Sus scrofa DNAJB14 – DnaJ homolog subfamily B member 14

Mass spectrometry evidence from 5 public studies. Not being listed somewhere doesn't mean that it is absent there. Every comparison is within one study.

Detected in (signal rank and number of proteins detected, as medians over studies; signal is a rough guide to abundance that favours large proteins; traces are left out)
* anterior pituitary cells	no. 2800 of 6400 (1 study)
* endometrium	no. 3300 of 5100 (1 study)
* pituitary gland	no. 4000 of 6400 (1 study)
* pancreas	no. 4200 of 6900 (1 study)
* pancreatic ductal organoids	no. 5500 of 8300 (1 study)